== ATP6V1D (Uncharacterized protein), Cavia porcellus ==

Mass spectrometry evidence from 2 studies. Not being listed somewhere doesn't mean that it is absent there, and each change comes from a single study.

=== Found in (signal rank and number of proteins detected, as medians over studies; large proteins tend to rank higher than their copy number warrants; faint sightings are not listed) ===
retina [#710 of 6600 (1 study)]
sclera [#1700 of 6100 (1 study)]
choroid [#2000 of 6700 (1 study)]

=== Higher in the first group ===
aortic constriction plus isoproterenol heart failure vs sham control, in left ventricle free wall of guinea pig hearts: 1.4x (n=4)